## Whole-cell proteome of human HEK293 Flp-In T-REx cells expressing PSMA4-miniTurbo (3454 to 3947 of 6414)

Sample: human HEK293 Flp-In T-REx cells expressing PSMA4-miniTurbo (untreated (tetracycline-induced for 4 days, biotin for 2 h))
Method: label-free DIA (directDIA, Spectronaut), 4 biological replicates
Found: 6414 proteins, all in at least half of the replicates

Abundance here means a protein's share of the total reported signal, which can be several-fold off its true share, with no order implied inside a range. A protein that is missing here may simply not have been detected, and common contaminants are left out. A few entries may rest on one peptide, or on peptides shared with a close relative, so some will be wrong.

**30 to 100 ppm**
gene_name,description
ABCC4,ATP-binding cassette sub-family C member 4
ABRAXAS2,BRISC complex subunit Abraxas 2
ABT1,Activator of basal transcription 1
ACAD9,"Complex I assembly factor ACAD9, mitochondrial"
ACY1,Aminoacylase-1
ADAT3,Probable inactive tRNA-specific adenosine deaminase-like protein 3
AFG2A,ATPase family gene 2 protein homolog A
AKAP8,A-kinase anchor protein 8
ALAD,Delta-aminolevulinic acid dehydratase
ALG1,Chitobiosyldiphosphodolichol beta-mannosyltransferase
ANAPC10,Anaphase-promoting complex subunit 10
ANAPC5,Anaphase-promoting complex subunit 5
ANK3,Ankyrin-3
ANO6,Anoctamin-6
AP1G2,AP-1 complex subunit gamma-like 2
APBB1,Amyloid beta precursor protein binding family B member 1
APP,Amyloid-beta precursor protein
ARAP1,"Arf-GAP with Rho-GAP domain, ANK repeat and PH domain-containing protein 1"
ARHGEF1,Rho guanine nucleotide exchange factor 1
ARID1A,AT-rich interactive domain-containing protein 1A
ARIH2,E3 ubiquitin-protein ligase ARIH2
ARL6,ADP-ribosylation factor-like protein 6
ASB3,Ankyrin repeat and SOCS box protein 3
ATG5,Autophagy protein 5
ATG7,Ubiquitin-like modifier-activating enzyme ATG7
ATP6V0A2,V-type proton ATPase 116 kDa subunit a 2
AUH,"Methylglutaconyl-CoA hydratase, mitochondrial"
B4GAT1,"Beta-1,4-glucuronyltransferase 1"
BAG4,BAG family molecular chaperone regulator 4
BAIAP2,BAR/IMD domain-containing adapter protein 2
BCAS3,BCAS3 microtubule associated cell migration factor
BLOC1S1,Biogenesis of lysosome-related organelles complex 1 subunit 1
BLOC1S5,Biogenesis of lysosome-related organelles complex 1 subunit 5
BPNT2,"Golgi-resident adenosine 3',5'-bisphosphate 3'-phosphatase"
BRD4,Bromodomain-containing protein 4
BRD8,Bromodomain-containing protein 8
BTAF1,TATA-binding protein-associated factor 172
C1orf198,Uncharacterized protein C1orf198
C2orf76,UPF0538 protein C2orf76
CAMLG,Guided entry of tail-anchored proteins factor CAMLG
CASP6,Caspase-6
CASTOR2,Cytosolic arginine sensor for mTORC1 subunit 2
CBX2,Chromobox protein homolog 2
CBX8,Chromobox protein homolog 8
CCDC43,Coiled-coil domain-containing protein 43
CCDC59,Thyroid transcription factor 1-associated protein 26
CCDC97,Coiled-coil domain-containing protein 97
CCNA2,Cyclin-A2
CDC25C,M-phase inducer phosphatase 3
CDC40,Pre-mRNA-processing factor 17
CDC42EP4,Cdc42 effector protein 4
CDKN2C,Cyclin-dependent kinase 4 inhibitor C
CEBPZ,CCAAT/enhancer-binding protein zeta
CERS5,Ceramide synthase 5
CETN3,Centrin-3
CHEK1,Serine/threonine-protein kinase Chk1
CHPT1,Cholinephosphotransferase 1
CIC,Protein capicua homolog
CLYBL,"Citramalyl-CoA lyase, mitochondrial"
CMC1,COX assembly mitochondrial protein homolog
CMSS1,Protein CMSS1
CNOT10,CCR4-NOT transcription complex subunit 10
CNOT11,CCR4-NOT transcription complex subunit 11
CNOT6L,CCR4-NOT transcription complex subunit 6-like
COG4,Conserved oligomeric Golgi complex subunit 4
COG6,Conserved oligomeric Golgi complex subunit 6
COMMD8,COMM domain-containing protein 8
COPS7B,COP9 signalosome complex subunit 7b
COPS9,COP9 signalosome complex subunit 9
COQ7,"NADPH-dependent 3-demethoxyubiquinone 3-hydroxylase, mitochondrial"
COX16,"Cytochrome c oxidase assembly protein COX16 homolog, mitochondrial"
COX17,Cytochrome c oxidase copper chaperone
COX7A2L,"Cytochrome c oxidase subunit 7A2-like, mitochondrial"
CPNE8,Copine-8
CPSF4,Cleavage and polyadenylation specificity factor subunit 4
CRELD2,Protein disulfide isomerase CRELD2
CTSA,Lysosomal protective protein
CTSC,Dipeptidyl peptidase 1
CTSL,Procathepsin L
CTU1,Cytoplasmic tRNA 2-thiolation protein 1
CWC22,Pre-mRNA-splicing factor CWC22 homolog
CWC27,Spliceosome-associated protein CWC27 homolog
CYFIP2,Cytoplasmic FMR1-interacting protein 2
D2HGDH,"D-2-hydroxyglutarate dehydrogenase, mitochondrial"
DAB2,Disabled homolog 2
DAXX,Death domain-associated protein 6
DCAF1,DDB1- and CUL4-associated factor 1
DCAF16,DDB1- and CUL4-associated factor 16
DCAF8,DDB1- and CUL4-associated factor 8
DHODH,"Dihydroorotate dehydrogenase (quinone), mitochondrial"
DHX29,ATP-dependent RNA helicase DHX29
DHX38,Pre-mRNA-splicing factor ATP-dependent RNA helicase PRP16
DICER1,Endoribonuclease Dicer
DIDO1,Death-inducer obliterator 1
DLX5/DLX2,Homeobox protein DLX-5
DNAJC12,DnaJ homolog subfamily C member 12
DNAJC3,DnaJ homolog subfamily C member 3
DOCK7,Dedicator of cytokinesis protein 7
DPAGT1,UDP-N-acetylglucosamine--dolichyl-phosphate N-acetylglucosaminephosphotransferase
DPH6,Diphthine--ammonia ligase
DPY19L3,Protein C-mannosyl-transferase DPY19L3
DSCC1,Sister chromatid cohesion protein DCC1
DTL,Denticleless protein homolog
DTWD2,tRNA-uridine aminocarboxypropyltransferase 2
DYNC1LI2,Cytoplasmic dynein 1 light intermediate chain 2
EDEM3,ER degradation-enhancing alpha-mannosidase-like protein 3
EED,Polycomb protein EED
EIF4ENIF1,Eukaryotic translation initiation factor 4E transporter
ELMO2,Engulfment and cell motility protein 2
ELMOD2,ELMO domain-containing protein 2
ELOVL4,Very long chain fatty acid elongase 4
ENPP4,Bis(5'-adenosyl)-triphosphatase ENPP4
ERCC2,General transcription and DNA repair factor IIH helicase subunit XPD
ERCC3,General transcription and DNA repair factor IIH helicase/translocase subunit XPB
ERGIC2,Endoplasmic reticulum-Golgi intermediate compartment protein 2
ERH,Enhancer of rudimentary homolog
ESF1,ESF1 homolog
ESRP2,Epithelial splicing regulatory protein 2
ETNK1,Ethanolamine kinase 1
FAM114A2,Protein FAM114A2
FAM118B,Protein FAM118B
FAM120B,Constitutive coactivator of peroxisome proliferator-activated receptor gamma
FAM168A,Protein FAM168A
FAM241B,Protein FAM241B
FAM91A1,Protein FAM91A1
FASTKD2,"FAST kinase domain-containing protein 2, mitochondrial"
FBXL18,F-box/LRR-repeat protein 18
FBXL20,F-box/LRR-repeat protein 20
FHOD1,FH1/FH2 domain-containing protein 1
FKBP5,Peptidyl-prolyl cis-trans isomerase FKBP5
FNDC3A,Fibronectin type-III domain-containing protein 3A
FOXK2,Forkhead box protein K2
GABARAPL1,Gamma-aminobutyric acid receptor-associated protein-like 1
GABPA,GA-binding protein alpha chain
GADD45GIP1,Large ribosomal subunit protein mL64
GALE,UDP-glucose 4-epimerase
GALK2,N-acetylgalactosamine kinase
GALNT3,Polypeptide N-acetylgalactosaminyltransferase 3
GBE1,"1,4-alpha-glucan-branching enzyme"
GCAT,"2-amino-3-ketobutyrate coenzyme A ligase, mitochondrial"
GEMIN7,Gem-associated protein 7
GFM2,"Ribosome-releasing factor 2, mitochondrial"
GGA1,ADP-ribosylation factor-binding protein GGA1
GLB1L2,Beta-galactosidase-1-like protein 2
GLG1,Golgi apparatus protein 1
GLYR1,Cytokine-like nuclear factor N-PAC
GNA13,Guanine nucleotide-binding protein subunit alpha-13
GNAI2,Guanine nucleotide-binding protein G(i) subunit alpha-2
GNL3L,Guanine nucleotide-binding protein-like 3-like protein
GOPC,Golgi-associated PDZ and coiled-coil motif-containing protein
GPR89A/GPR89B,Golgi pH regulator A
GPT2,Alanine aminotransferase 2
GPX8,Probable glutathione peroxidase 8
GRAMD1A,Protein Aster-A
GRB10,Growth factor receptor-bound protein 10
GSK3B,Glycogen synthase kinase-3 beta
GSPT2,Eukaryotic peptide chain release factor GTP-binding subunit ERF3B
GTF2E2,Transcription initiation factor IIE subunit beta
GTPBP10,GTP-binding protein 10
GUF1,"Translation factor GUF1, mitochondrial"
GUK1,Guanylate kinase
GYG1,Glycogenin-1
HAUS4,HAUS augmin-like complex subunit 4
HAUS7,HAUS augmin-like complex subunit 7
HECTD1,E3 ubiquitin-protein ligase HECTD1
HELLS,Lymphoid-specific helicase
HIRIP3,HIRA-interacting protein 3
HLA-A,"HLA class I histocompatibility antigen, A alpha chain"
HMCES,Abasic site processing protein HMCES
HNRNPLL,Heterogeneous nuclear ribonucleoprotein L-like
HOMER1,Homer protein homolog 1
HOMER2,Homer protein homolog 2
HOOK1,Protein Hook homolog 1
HOXB9,Homeobox protein Hox-B9
HPF1,Histone PARylation factor 1
HSCB,Iron-sulfur cluster co-chaperone protein HscB
HSD17B11,Estradiol 17-beta-dehydrogenase 11
HSPA2,Heat shock-related 70 kDa protein 2
IAH1,Isoamyl acetate-hydrolyzing esterase 1 homolog
IFI30,Gamma-interferon-inducible lysosomal thiol reductase
IGF2R,Cation-independent mannose-6-phosphate receptor
ILRUN,Protein ILRUN
IMP3,U3 small nucleolar ribonucleoprotein protein IMP3
INF2,Inverted formin-2
INTS11,Integrator complex subunit 11
INTS13,Integrator complex subunit 13
IQCB1,IQ calmodulin-binding motif-containing protein 1
IRF2BPL,Probable E3 ubiquitin-protein ligase IRF2BPL
ITCH,E3 ubiquitin-protein ligase Itchy homolog
ITPK1,Inositol-tetrakisphosphate 1-kinase
IWS1,Protein IWS1 homolog
KAT7,Histone acetyltransferase KAT7
KHDC4,KH homology domain-containing protein 4
KIAA0319L,Dyslexia-associated protein KIAA0319-like protein
KIF1B,Kinesin-like protein KIF1B
KIF23,Kinesin-like protein KIF23
KIFC1,Kinesin-like protein KIFC1
KLC4,Kinesin light chain 4
KYAT1,Kynurenine--oxoglutarate transaminase 1
L2HGDH,"L-2-hydroxyglutarate dehydrogenase, mitochondrial"
LAGE3,EKC/KEOPS complex subunit LAGE3
LPGAT1,Acyl-CoA:lysophosphatidylglycerol acyltransferase 1
LRRFIP1,Leucine-rich repeat flightless-interacting protein 1
LRRFIP2,Leucine-rich repeat flightless-interacting protein 2
LTN1,E3 ubiquitin-protein ligase listerin
LZTFL1,Leucine zipper transcription factor-like protein 1
MACF1,"Microtubule-actin cross-linking factor 1, isoforms 1/2/3/4/5"
MAD2L2,Mitotic spindle assembly checkpoint protein MAD2B
MAOA,Amine oxidase [flavin-containing] A
MCU,"Calcium uniporter protein, mitochondrial"
MDC1,Mediator of DNA damage checkpoint protein 1
MEAK7,MTOR-associated protein MEAK7
MECR,"Enoyl-[acyl-carrier-protein] reductase, mitochondrial"
MED23,Mediator of RNA polymerase II transcription subunit 23
MED27,Mediator of RNA polymerase II transcription subunit 27
MED29,Mediator of RNA polymerase II transcription subunit 29
MELK,Maternal embryonic leucine zipper kinase
METTL16,RNA N(6)-adenosine-methyltransferase METTL16
METTL17,"Ribosome assembly protein METTL17, mitochondrial"
METTL2A,tRNA N(3)-cytidine methyltransferase METTL2A
MFN2,Mitofusin-2
MIA3,Transport and Golgi organization protein 1 homolog
MIER1,Mesoderm induction early response protein 1
MINDY3,Ubiquitin carboxyl-terminal hydrolase MINDY-3
MIS12,Protein MIS12 homolog
MOB3A,MOB kinase activator 3A
MOB4,MOB-like protein phocein
MOCS3,Adenylyltransferase and sulfurtransferase MOCS3
MORF4L1,Mortality factor 4-like protein 1
MORF4L2,Mortality factor 4-like protein 2
MOSPD2,Motile sperm domain-containing protein 2
MPP2,MAGUK p55 subfamily member 2
MPV17L2,Mpv17-like protein 2
MRM3,"rRNA methyltransferase 3, mitochondrial"
MRPL33,Large ribosomal subunit protein bL33m
MSTO1,Protein misato homolog 1
MT-ND5,NADH-ubiquinone oxidoreductase chain 5
MTHFS,5-formyltetrahydrofolate cyclo-ligase
MTMR2,"Phosphatidylinositol-3,5-bisphosphate 3-phosphatase MTMR2"
MTO1,"5-taurinomethyluridine-[tRNA] synthase subunit MTO1, mitochondrial"
MTOR,Serine/threonine-protein kinase mTOR
MTR,Methionine synthase
MTX3,Metaxin-3
MYADM,Myeloid-associated differentiation marker
MYH9,Myosin-9
NAA16,"N-alpha-acetyltransferase 16, NatA auxiliary subunit"
NAA30,N-alpha-acetyltransferase 30
NABP2,SOSS complex subunit B1
NADSYN1,Glutamine-dependent NAD(+) synthetase
NAPG,Gamma-soluble NSF attachment protein
NCAM1,Neural cell adhesion molecule 1
NCAPG2,Condensin-2 complex subunit G2
NCBP3,Nuclear cap-binding protein subunit 3
NCK1,SH2/SH3 adapter protein NCK1
NDC80,Kinetochore protein NDC80 homolog
NDRG2,Protein NDRG2
NDUFB6,NADH dehydrogenase [ubiquinone] 1 beta subcomplex subunit 6
NDUFB7,NADH dehydrogenase [ubiquinone] 1 beta subcomplex subunit 7
NECTIN2,Nectin-2
NEDD1,Protein NEDD1
NEK9,Serine/threonine-protein kinase Nek9
NEU1,Sialidase-1
NHERF2,Na(+)/H(+) exchange regulatory cofactor NHE-RF2
NIBAN2,Protein Niban 2
NME6,Nucleoside diphosphate kinase 6
NOC4L,Nucleolar complex protein 4 homolog
NOL6,Nucleolar protein 6
NOL7,U3 small nucleolar RNA-associated protein NOL7
NPC1,NPC intracellular cholesterol transporter 1
NR2F6,Nuclear receptor subfamily 2 group F member 6
NSUN5,28S rRNA (cytosine-C(5))-methyltransferase
NSUN6,tRNA (cytosine(72)-C(5))-methyltransferase NSUN6
NT5C3A,Cytosolic 5'-nucleotidase 3A
NT5DC3,5'-nucleotidase domain-containing protein 3
NTHL1,Endonuclease III-like protein 1
NUF2,Kinetochore protein Nuf2
ORC3,Origin recognition complex subunit 3
OXA1L,Mitochondrial inner membrane protein OXA1L
OXNAD1,Oxidoreductase NAD-binding domain-containing protein 1
P4HA2,Prolyl 4-hydroxylase subunit alpha-2
PACSIN3,Protein kinase C and casein kinase substrate in neurons protein 3
PALLD,Palladin
PAXBP1,PAX3- and PAX7-binding protein 1
PBRM1,Protein polybromo-1
PC,"Pyruvate carboxylase, mitochondrial"
PCCB,"Propionyl-CoA carboxylase beta chain, mitochondrial"
PCYOX1L,Prenylcysteine oxidase 1-like
PCYT1A,Choline-phosphate cytidylyltransferase A
PDK1,"[Pyruvate dehydrogenase (acetyl-transferring)] kinase isozyme 1, mitochondrial"
PDS5B,Sister chromatid cohesion protein PDS5 homolog B
PDXDC1,Pyridoxal-dependent decarboxylase domain-containing protein 1
PEX19,Peroxisomal biogenesis factor 19
PEX5,Peroxisomal targeting signal 1 receptor
PFKFB3,"6-phosphofructo-2-kinase/fructose-2,6-bisphosphatase 3"
PGK2,Phosphoglycerate kinase 2
PHACTR4,Phosphatase and actin regulator 4
PHC2,Polyhomeotic-like protein 2
PHF2,Lysine-specific demethylase PHF2
PHF8,Histone lysine demethylase PHF8
PI4KA,Phosphatidylinositol 4-kinase alpha
PI4KB,Phosphatidylinositol 4-kinase beta
PIAS2,E3 SUMO-protein ligase PIAS2
PINX1,PIN2/TERF1-interacting telomerase inhibitor 1
PIP4K2C,Phosphatidylinositol 5-phosphate 4-kinase type-2 gamma
PLOD3,Multifunctional procollagen lysine hydroxylase and glycosyltransferase LH3
PML,Protein PML
PODXL2,Podocalyxin-like protein 2
POLB,DNA polymerase beta
POLE,DNA polymerase epsilon catalytic subunit A
POLR1A,DNA-directed RNA polymerase I subunit RPA1
POLR1G,DNA-directed RNA polymerase I subunit RPA34
POLR2A,DNA-directed RNA polymerase II subunit RPB1
POLR2M,"DNA-directed RNA polymerase II subunit GRINL1A, isoforms 4/5"
POLR3B,DNA-directed RNA polymerase III subunit RPC2
POLR3C,DNA-directed RNA polymerase III subunit RPC3
POMGNT2,"Protein O-linked-mannose beta-1,4-N-acetylglucosaminyltransferase 2"
PON2,Serum paraoxonase/arylesterase 2
POP4,Ribonuclease P protein subunit p29
POU2F1,"POU domain, class 2, transcription factor 1"
PPIL2,RING-type E3 ubiquitin-protein ligase PPIL2
PPIL4,Peptidyl-prolyl cis-trans isomerase-like 4
PPM1H,Protein phosphatase 1H
PPP2R5A,Serine/threonine-protein phosphatase 2A 56 kDa regulatory subunit alpha isoform
PPP4R2,Serine/threonine-protein phosphatase 4 regulatory subunit 2
PPWD1,Peptidylprolyl isomerase domain and WD repeat-containing protein 1
PRKAA2,5'-AMP-activated protein kinase catalytic subunit alpha-2
PRKAR1A,cAMP-dependent protein kinase type I-alpha regulatory subunit
PRORP,Mitochondrial ribonuclease P catalytic subunit
PRPF39,Pre-mRNA-processing factor 39
PRXL2A,Peroxiredoxin-like 2A
PSRC1,Proline/serine-rich coiled-coil protein 1
PTPMT1,Phosphatidylglycerophosphatase and protein-tyrosine phosphatase 1
PTPN2,Tyrosine-protein phosphatase non-receptor type 2
PTPN9,Tyrosine-protein phosphatase non-receptor type 9
PVR,Poliovirus receptor
QRICH1,Transcriptional regulator QRICH1
QRSL1,"Glutamyl-tRNA(Gln) amidotransferase subunit A, mitochondrial"
RAB11FIP1,Rab11 family-interacting protein 1
RACGAP1,Rac GTPase-activating protein 1
RAD51C,DNA repair protein RAD51 homolog 3
RAF1,RAF proto-oncogene serine/threonine-protein kinase
RARS2,"Probable arginine--tRNA ligase, mitochondrial"
RASA1,Ras GTPase-activating protein 1
RBM27,RNA-binding protein 27
RBPJ,Recombining binding protein suppressor of hairless
RCCD1,RCC1 domain-containing protein 1
RCL1,RNA 3'-terminal phosphate cyclase-like protein
REPS1,RalBP1-associated Eps domain-containing protein 1
REXO4,RNA exonuclease 4
RHOT1,Mitochondrial Rho GTPase 1
RILPL1,RILP-like protein 1
RING1,E3 ubiquitin-protein ligase RING1
RINT1,RAD50-interacting protein 1
RIOK2,Serine/threonine-protein kinase RIO2
RIOX1,Ribosomal oxygenase 1
RMND5A,E3 ubiquitin-protein transferase RMND5A
RNF113A,E3 ubiquitin-protein ligase RNF113A
RNF14,E3 ubiquitin-protein ligase RNF14
RNF187,E3 ubiquitin-protein ligase RNF187
RNF20,E3 ubiquitin-protein ligase BRE1A
RNF214,RING finger protein 214
RNF25,E3 ubiquitin-protein ligase RNF25
RNF40,E3 ubiquitin-protein ligase BRE1B
RNGTT,mRNA-capping enzyme
ROCK2,Rho-associated protein kinase 2
RPL26L1,Ribosomal protein uL24-like
RPP38,Ribonuclease P protein subunit p38
RPTOR,Regulatory-associated protein of mTOR
RPUSD2,Pseudouridylate synthase RPUSD2
RRAS2,Ras-related protein R-Ras2
RRM2B,Ribonucleoside-diphosphate reductase subunit M2 B
RRP15,RRP15-like protein
RTF2,Replication termination factor 2
RTKN,Rhotekin
SAAL1,Protein SAAL1
SAMD11,Sterile alpha motif domain-containing protein 11
SAP130,Histone deacetylase complex subunit SAP130
SATB1,DNA-binding protein SATB1
SCAF1,"Splicing factor, arginine/serine-rich 19"
SCD5,Stearoyl-CoA desaturase 5
SCOC,Short coiled-coil protein
SCRN2,Secernin-2
SCRN3,Secernin-3
SDR39U1,Epimerase family protein SDR39U1
SEC24D,Protein transport protein Sec24D
SENP8,Sentrin-specific protease 8
SEPHS2,"Selenide, water dikinase 2"
SF3B5,Splicing factor 3B subunit 5
SFT2D3,Vesicle transport protein SFT2C
SGTB,Small glutamine-rich tetratricopeptide repeat-containing protein beta
SH3GL2,Endophilin-A1
SLC12A2,Solute carrier family 12 member 2
SLC19A1,Reduced folate transporter
SLC25A22,Mitochondrial glutamate carrier 1
SLC25A30,Kidney mitochondrial carrier protein 1
SLC33A1,Acetyl-coenzyme A transporter 1
SLC38A1,Sodium-coupled neutral amino acid symporter 1
SLC4A1AP,Kanadaptin
SLC5A6,Sodium-dependent multivitamin transporter
SLC6A15,Sodium-dependent neutral amino acid transporter B(0)AT2
SMAD4,Mothers against decapentaplegic homolog 4
SMARCD1,SWI/SNF-related matrix-associated actin-dependent regulator of chromatin subfamily D member 1
SMARCE1,SWI/SNF-related matrix-associated actin-dependent regulator of chromatin subfamily E member 1
SMG8,Nonsense-mediated mRNA decay factor SMG8
SMIM12,Small integral membrane protein 12
SNTB1,Beta-1-syntrophin
SPG21,Maspardin
SRA1,Steroid receptor RNA activator 1
SRBD1,S1 RNA-binding domain-containing protein 1
SRC,Proto-oncogene tyrosine-protein kinase Src
SRPK2,SRSF protein kinase 2
STK25,Serine/threonine-protein kinase 25
STK3,Serine/threonine-protein kinase 3
STK38,Serine/threonine-protein kinase 38
STRBP,Spermatid perinuclear RNA-binding protein
STRIP1,Striatin-interacting protein 1
STRN4,Striatin-4
STX4,Syntaxin-4
STX5,Syntaxin-5
STX6,Syntaxin-6
STXBP3,Syntaxin-binding protein 3
SUFU,Suppressor of fused homolog
SURF6,Surfeit locus protein 6
SVIP,Small VCP/p97-interacting protein
SYMPK,Symplekin
SYP,Synaptophysin
TACC1,Transforming acidic coiled-coil-containing protein 1
TADA3,Transcriptional adapter 3
TAF9,Transcription initiation factor TFIID subunit 9
TATDN1,Deoxyribonuclease TATDN1
TBC1D22A,TBC1 domain family member 22A
TBC1D9B,TBC1 domain family member 9B
TBP,TATA-box-binding protein
THNSL1,Threonine synthase-like 1
TIMELESS,Protein timeless homolog
TIMM10B,Mitochondrial import inner membrane translocase subunit Tim10 B
TMEM168,Transmembrane protein 168
TMEM30A,Cell cycle control protein 50A
TOR1A,Torsin-1A
TP53BP2,Apoptosis-stimulating of p53 protein 2
TPX2,Targeting protein for Xklp2
TRAF6,TNF receptor-associated factor 6
TRAPPC2/TRAPPC2B,Trafficking protein particle complex subunit 2
TRIM32,E3 ubiquitin-protein ligase TRIM32
TRIM4,E3 ubiquitin-protein ligase TRIM4
TRMT11,tRNA (guanine(10)-N(2))-methyltransferase TRMT11
TRMT5,tRNA (guanine(37)-N(1))-methyltransferase
TRMT6,tRNA (adenine(58)-N(1))-methyltransferase non-catalytic subunit TRM6
TSEN2,tRNA-splicing endonuclease subunit Sen2
TSSC4,U5 small nuclear ribonucleoprotein TSSC4
TTC13,Tetratricopeptide repeat protein 13
TTC5,Tetratricopeptide repeat protein 5
TTK,Dual specificity protein kinase TTK
TUBB3,Tubulin beta-3 chain
TUBGCP3,Gamma-tubulin complex component 3
TUT1,Speckle targeted PIP5K1A-regulated poly(A) polymerase
TYSND1,Peroxisomal leader peptide-processing protease
UBE3A,Ubiquitin-protein ligase E3A
UBE4A,Ubiquitin conjugation factor E4 A
UBP1,Upstream-binding protein 1
UBR5,E3 ubiquitin-protein ligase UBR5
UCKL1,Uridine-cytidine kinase-like 1
ULK3,Serine/threonine-protein kinase ULK3
UPF2,Regulator of nonsense transcripts 2
URB2,Unhealthy ribosome biogenesis protein 2 homolog
USF2,Upstream stimulatory factor 2
USP15,Ubiquitin carboxyl-terminal hydrolase 15
USP19,Ubiquitin carboxyl-terminal hydrolase 19
USP48,Ubiquitin carboxyl-terminal hydrolase 48
UTP15,U3 small nucleolar RNA-associated protein 15 homolog
UTP18,U3 small nucleolar RNA-associated protein 18 homolog
UTP20,Small subunit processome component 20 homolog
UTP4,U3 small nucleolar RNA-associated protein 4 homolog
VAC14,Protein VAC14 homolog
VARS2,"Valine--tRNA ligase, mitochondrial"
VPS33A,Vacuolar protein sorting-associated protein 33A
VPS51,Vacuolar protein sorting-associated protein 51 homolog
WAPL,Wings apart-like protein homolog
WARS2,"Tryptophan--tRNA ligase, mitochondrial"
WBP4,WW domain-binding protein 4
WDR11,WD repeat-containing protein 11
WDR26,WD repeat-containing protein 26
WDR36,WD repeat-containing protein 36
WDR48,WD repeat-containing protein 48
WTAP,Pre-mRNA-splicing regulator WTAP
XIAP,E3 ubiquitin-protein ligase XIAP
XRCC3,DNA repair protein XRCC3
YBEY,Endoribonuclease YbeY
YES1,Tyrosine-protein kinase Yes
YIPF3,Protein YIPF3
ZC3H14,Zinc finger CCCH domain-containing protein 14
ZFP64,Zinc finger protein 64
ZFYVE21,Zinc finger FYVE domain-containing protein 21
ZNF638,Zinc finger protein 638